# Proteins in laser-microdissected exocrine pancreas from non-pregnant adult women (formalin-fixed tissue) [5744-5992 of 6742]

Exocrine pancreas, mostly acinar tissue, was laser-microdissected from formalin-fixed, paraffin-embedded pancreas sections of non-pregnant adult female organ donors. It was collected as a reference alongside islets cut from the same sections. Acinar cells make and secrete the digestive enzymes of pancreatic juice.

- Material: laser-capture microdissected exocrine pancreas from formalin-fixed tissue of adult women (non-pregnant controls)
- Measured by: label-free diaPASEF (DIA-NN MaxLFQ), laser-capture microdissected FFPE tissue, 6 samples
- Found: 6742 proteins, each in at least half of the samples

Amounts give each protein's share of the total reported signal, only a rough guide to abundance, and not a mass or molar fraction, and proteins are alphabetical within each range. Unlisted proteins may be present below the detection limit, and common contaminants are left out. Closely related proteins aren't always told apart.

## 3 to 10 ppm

| Gene name | Description |
| --- | --- |
| AAGAB | Alpha- and gamma-adaptin-binding protein p34 |
| ABHD13 | Protein ABHD13 |
| ABHD15 | Protein ABHD15 |
| ABI2 | Abl interactor 2 |
| ACP6 | Lysophosphatidic acid phosphatase type 6 |
| ACTR3B | Actin-related protein 3B |
| ACTR8 | Actin-related protein 8 |
| ADCK5 | Uncharacterized aarF domain-containing protein kinase 5 |
| ADISSP | Adipose-secreted signaling protein |
| ADSS1 | Adenylosuccinate synthetase isozyme 1 |
| AFG2B | ATPase family gene 2 protein homolog B |
| AGPAT4 | 1-acyl-sn-glycerol-3-phosphate acyltransferase delta |
| AK4 | Adenylate kinase 4, mitochondrial |
| ALDH3B1 | Aldehyde dehydrogenase family 3 member B1 |
| ANK1 | Ankyrin-1 |
| APLP2 | Amyloid beta precursor like protein 2 |
| APOC3 | Apolipoprotein C-III |
| ARHGAP24 | Rho GTPase-activating protein 24 |
| ARHGAP45 | Rho GTPase-activating protein 45 |
| ARL15 | ADP-ribosylation factor-like protein 15 |
| ATAD3B | ATPase family AAA domain-containing protein 3B |
| ATR | Serine/threonine-protein kinase ATR |
| B3GALT6 | Beta-1,3-galactosyltransferase 6 |
| B9D1 | B9 domain-containing protein 1 |
| BAIAP2 | BAR/IMD domain-containing adapter protein 2 |
| BAIAP2L1 | BAR/IMD domain-containing adapter protein 2-like 1 |
| BPTF | Nucleosome-remodeling factor subunit BPTF |
| BRPF1 | Peregrin |
| BUD13 | BUD13 homolog |
| C1R | Complement C1r subcomponent |
| C1S | Complement C1s subcomponent |
| C2CD2L | Phospholipid transfer protein C2CD2L |
| CAMLG | Guided entry of tail-anchored proteins factor CAMLG |
| CAMP | Cathelicidin antimicrobial peptide |
| CCDC97 | Coiled-coil domain-containing protein 97 |
| CCNT1 | Cyclin-T1 |
| CDKN1C | Cyclin-dependent kinase inhibitor 1C |
| CEP97 | Centrosomal protein of 97 kDa |
| CHI3L1 | Chitinase-3-like protein 1 |
| CLEC16A | Protein CLEC16A |
| CLN6 | Ceroid-lipofuscinosis neuronal protein 6 |
| CMIP | C-Maf-inducing protein |
| CNOT11 | CCR4-NOT transcription complex subunit 11 |
| COQ8B | Atypical kinase COQ8B, mitochondrial |
| CPNE8 | Copine-8 |
| CRBN | Protein cereblon |
| CRTC2 | CREB-regulated transcription coactivator 2 |
| CTCF | Transcriptional repressor CTCF |
| CYLD | Ubiquitin carboxyl-terminal hydrolase CYLD |
| CYP1B1 | Cytochrome P450 1B1 |
| DAXX | Death domain-associated protein 6 |
| DDX28 | Probable ATP-dependent RNA helicase DDX28 |
| DDX55 | ATP-dependent RNA helicase DDX55 |
| DDX59 | Probable ATP-dependent RNA helicase DDX59 |
| DIPK2A | Divergent protein kinase domain 2A |
| DMAP1 | DNA methyltransferase 1-associated protein 1 |
| DOCK2 | Dedicator of cytokinesis protein 2 |
| DOCK4 | Dedicator of cytokinesis protein 4 |
| DPCD | Protein DPCD |
| DPH2 | 2-(3-amino-3-carboxypropyl)histidine synthase subunit 2 |
| DPP8 | Dipeptidyl peptidase 8 |
| DVL3 | Segment polarity protein dishevelled homolog DVL-3 |
| DYNC2H1 | Cytoplasmic dynein 2 heavy chain 1 |
| DYRK1A | Dual specificity tyrosine-phosphorylation-regulated kinase 1A |
| EIF4ENIF1 | Eukaryotic translation initiation factor 4E transporter |
| ELAC1 | Zinc phosphodiesterase ELAC protein 1 |
| EPN2 | Epsin-2 |
| ERN1 | Serine/threonine-protein kinase/endoribonuclease IRE1 |
| EXOG | Nuclease EXOG, mitochondrial |
| FAP | Prolyl endopeptidase FAP |
| FBXL15 | F-box/LRR-repeat protein 15 |
| FBXO21 | F-box only protein 21 |
| FBXO28 | F-box only protein 28 |
| FBXW9 | F-box/WD repeat-containing protein 9 |
| FKRP | Ribitol 5-phosphate transferase FKRP |
| FOXP1 | Forkhead box protein P1 |
| FOXP4 | Forkhead box protein P4 |
| GAN | Gigaxonin |
| GANC | Neutral alpha-glucosidase C |
| GID8 | Glucose-induced degradation protein 8 homolog |
| GMPR | GMP reductase 1 |
| GNB5 | Guanine nucleotide-binding protein subunit beta-5 |
| GORAB | RAB6-interacting golgin |
| GPAT4 | Glycerol-3-phosphate acyltransferase 4 |
| GPATCH11 | G patch domain-containing protein 11 |
| GPATCH8 | G patch domain-containing protein 8 |
| GPN1 | GPN-loop GTPase 1 |
| GPR180 | Integral membrane protein GPR180 |
| GPRC5B | G-protein coupled receptor family C group 5 member B |
| GPX2 | Glutathione peroxidase 2 |
| GRIA3 | Glutamate receptor 3 |
| HELZ | Probable helicase with zinc finger domain |
| HEMK2 | Methyltransferase HEMK2 |
| HLCS | Biotin--protein ligase |
| HSDL1 | Inactive hydroxysteroid dehydrogenase-like protein 1 |
| IBTK | Inhibitor of Bruton tyrosine kinase |
| ICAM3 | Intercellular adhesion molecule 3 |
| IFT20 | Intraflagellar transport protein 20 homolog |
| INPP5A | Inositol polyphosphate-5-phosphatase A |
| IRS2 | Insulin receptor substrate 2 |
| ISLR | Immunoglobulin superfamily containing leucine-rich repeat protein |
| ITGAX | Integrin alpha-X |
| JADE1 | Protein Jade-1 |
| KATNAL1 | Katanin p60 ATPase-containing subunit A-like 1 |
| KBTBD4 | Kelch repeat and BTB domain-containing protein 4 |
| KBTBD6 | Kelch repeat and BTB domain-containing protein 6 |
| KHDRBS3 | KH domain-containing, RNA-binding, signal transduction-associated protein 3 |
| KIAA0040 | Uncharacterized protein KIAA0040 |
| KIAA0513 | Uncharacterized protein KIAA0513 |
| KIAA1143 | Uncharacterized protein KIAA1143 |
| KIF12 | Kinesin-like protein KIF12 |
| KLC3 | Kinesin light chain 3 |
| KLF13 | Krueppel-like factor 13 |
| KMT2D | Histone-lysine N-methyltransferase 2D |
| KPNA2 | Importin subunit alpha-1 |
| KTI12 | Protein KTI12 homolog |
| LFNG | Beta-1,3-N-acetylglucosaminyltransferase lunatic fringe |
| LPCAT4 | Lysophospholipid acyltransferase LPCAT4 |
| LPIN1 | Phosphatidate phosphatase LPIN1 |
| LRCH1 | Leucine-rich repeat and calponin homology domain-containing protein 1 |
| LRRC14 | Leucine-rich repeat-containing protein 14 |
| LYRM7 | Complex III assembly factor LYRM7 |
| MAGED4 | Melanoma-associated antigen D4 |
| MAP3K7 | Mitogen-activated protein kinase kinase kinase 7 |
| MAPKAPK3 | MAP kinase-activated protein kinase 3 |
| MAPT | Microtubule-associated protein tau |
| MCM4 | DNA replication licensing factor MCM4 |
| MCM6 | DNA replication licensing factor MCM6 |
| MED17 | Mediator of RNA polymerase II transcription subunit 17 |
| METAP1D | Methionine aminopeptidase 1D, mitochondrial |
| MLPH | Melanophilin |
| MON1A | Vacuolar fusion protein MON1 homolog A |
| MORF4L2 | Mortality factor 4-like protein 2 |
| MTFMT | Methionyl-tRNA formyltransferase, mitochondrial |
| MTFP1 | Mitochondrial fission process protein 1 |
| MTRR | Methionine synthase reductase |
| MTSS1 | Protein MTSS 1 |
| MUC6 | Mucin-6 |
| NDC1 | Nucleoporin NDC1 |
| NDST1 | Bifunctional heparan sulfate N-deacetylase/N-sulfotransferase 1 |
| NDUFAF6 | NADH dehydrogenase (ubiquinone) complex I, assembly factor 6 |
| NEO1 | Neogenin |
| NIPSNAP3B | Protein NipSnap homolog 3B |
| NKRF | NF-kappa-B-repressing factor |
| NPRL3 | GATOR1 complex protein NPRL3 |
| NRDE2 | Nuclear exosome regulator NRDE2 |
| NSMCE4A | Non-structural maintenance of chromosomes element 4 homolog A |
| NSUN4 | 5-cytosine rRNA methyltransferase NSUN4 |
| NTN4 | Netrin-4 |
| NUMBL | Numb-like protein |
| NUP42 | Nucleoporin NUP42 |
| OGFOD3 | 2-oxoglutarate and iron-dependent oxygenase domain-containing protein 3 |
| ORC4 | Origin recognition complex subunit 4 |
| ORMDL2 | ORM1-like protein 2 |
| OSCP1 | Protein OSCP1 |
| OXNAD1 | Oxidoreductase NAD-binding domain-containing protein 1 |
| PADI4 | Protein-arginine deiminase type-4 |
| PBX3 | Pre-B-cell leukemia transcription factor 3 |
| PCSK1 | Neuroendocrine convertase 1 |
| PCSK2 | Neuroendocrine convertase 2 |
| PDRG1 | p53 and DNA damage-regulated protein 1 |
| PIEZO1 | Piezo-type mechanosensitive ion channel component 1 |
| PIK3CB | Phosphatidylinositol 4,5-bisphosphate 3-kinase catalytic subunit beta isoform |
| PIP4K2B | Phosphatidylinositol 5-phosphate 4-kinase type-2 beta |
| PLA2G4C | Cytosolic phospholipase A2 gamma |
| PLCG1 | 1-phosphatidylinositol 4,5-bisphosphate phosphodiesterase gamma-1 |
| PLCL2 | Inactive phospholipase C-like protein 2 |
| PNKD | Probable thioesterase PNKD |
| PNPLA4 | Patatin-like phospholipase domain-containing protein 4 |
| POLR1B | DNA-directed RNA polymerase I subunit RPA2 |
| POLR1F | DNA-directed RNA polymerase I subunit RPA43 |
| POLR2D | DNA-directed RNA polymerase II subunit RPB4 |
| POP4 | Ribonuclease P protein subunit p29 |
| PPIP5K1 | Inositol hexakisphosphate and diphosphoinositol-pentakisphosphate kinase 1 |
| PPP4R2 | Serine/threonine-protein phosphatase 4 regulatory subunit 2 |
| PPP4R3B | Serine/threonine-protein phosphatase 4 regulatory subunit 3B |
| PREX1 | Phosphatidylinositol 3,4,5-trisphosphate-dependent Rac exchanger 1 protein |
| PRKAG2 | 5'-AMP-activated protein kinase subunit gamma-2 |
| PROX1 | Prospero homeobox protein 1 |
| PSME4 | Proteasome activator complex subunit 4 |
| PUM2 | Pumilio homolog 2 |
| QRSL1 | Glutamyl-tRNA(Gln) amidotransferase subunit A, mitochondrial |
| RAB3C | Ras-related protein Rab-3C |
| RAB3IP | Rab-3A-interacting protein |
| RAD9A | Cell cycle checkpoint control protein RAD9A |
| RAF1 | RAF proto-oncogene serine/threonine-protein kinase |
| RAI1 | Retinoic acid-induced protein 1 |
| RAPGEF1 | Rap guanine nucleotide exchange factor 1 |
| RBM19 | Probable RNA-binding protein 19 |
| RCC1L | RCC1-like G exchanging factor-like protein |
| RECK | Reversion-inducing cysteine-rich protein with Kazal motifs |
| RNF2 | E3 ubiquitin-protein ligase RING2 |
| RPS6KA5 | Ribosomal protein S6 kinase alpha-5 |
| RRP7A | Ribosomal RNA-processing protein 7 homolog A |
| S100P | Protein S100-P |
| SDE2 | Splicing regulator SDE2 |
| SECISBP2L | Selenocysteine insertion sequence-binding protein 2-like |
| SENP7 | Sentrin-specific protease 7 |
| SERPINB10 | Serpin B10 |
| SERPINE2 | Glia-derived nexin |
| SETD1A | Histone-lysine N-methyltransferase SETD1A |
| SH2D4A | SH2 domain-containing protein 4A |
| SH3D19 | SH3 domain-containing protein 19 |
| SLC25A14 | Brain mitochondrial carrier protein 1 |
| SLC25A42 | Mitochondrial coenzyme A transporter SLC25A42 |
| SLC37A3 | Sugar phosphate exchanger 3 |
| SLC4A2 | Anion exchange protein 2 |
| SMARCAL1 | SWI/SNF-related matrix-associated actin-dependent regulator of chromatin subfamily A-like protein 1 |
| SMCR8 | Guanine nucleotide exchange protein SMCR8 |
| SPICE1 | Spindle and centriole-associated protein 1 |
| SPIN1 | Spindlin-1 |
| SPPL2B | Signal peptide peptidase-like 2B |
| SPRYD3 | SPRY domain-containing protein 3 |
| SUMF1 | Formylglycine-generating enzyme |
| SYTL4 | Synaptotagmin-like protein 4 |
| TAF4 | Transcription initiation factor TFIID subunit 4 |
| TARBP1 | tRNA (guanosine(18)-2'-O)-methyltransferase TARBP1 |
| TEP1 | Telomerase protein component 1 |
| TFEB | Transcription factor EB |
| THOC7 | THO complex subunit 7 |
| THSD4 | Thrombospondin type-1 domain-containing protein 4 |
| TLK1 | Serine/threonine-protein kinase tousled-like 1 |
| TLR2 | Toll-like receptor 2 |
| TMEM259 | Membralin |
| TNIK | TRAF2 and NCK-interacting protein kinase |
| TRIM32 | E3 ubiquitin-protein ligase TRIM32 |
| TRIM65 | E3 ubiquitin-protein ligase TRIM65 |
| TRPM4 | Transient receptor potential cation channel subfamily M member 4 |
| TTC17 | Tetratricopeptide repeat protein 17 |
| TTI1 | TELO2-interacting protein 1 homolog |
| TUBA8 | Tubulin alpha-8 chain |
| UGGT2 | UDP-glucose:glycoprotein glucosyltransferase 2 |
| UGT2B7 | UDP-glucuronosyltransferase 2B7 |
| UNK | RING finger protein unkempt homolog |
| UQCC3 | Ubiquinol-cytochrome-c reductase complex assembly factor 3 |
| URB1 | Nucleolar pre-ribosomal-associated protein 1 |
| USP6NL | USP6 N-terminal-like protein |
| UTP15 | U3 small nucleolar RNA-associated protein 15 homolog |
| VCAM1 | Vascular cell adhesion protein 1 |
| WDR35 | WD repeat-containing protein 35 |
| XRCC4 | DNA repair protein XRCC4 |
| XYLT2 | Xylosyltransferase 2 |
| ZBED3 | Zinc finger BED domain-containing protein 3 |
| ZBTB16 | Zinc finger and BTB domain-containing protein 16 |
| ZC2HC1A | Zinc finger C2HC domain-containing protein 1A |
| ZCCHC3 | Zinc finger CCHC domain-containing protein 3 |
| ZFP36L2 | mRNA decay activator protein ZFP36L2 |
| ZMYM3 | Zinc finger MYM-type protein 3 |
| ZNF592 | Zinc finger protein 592 |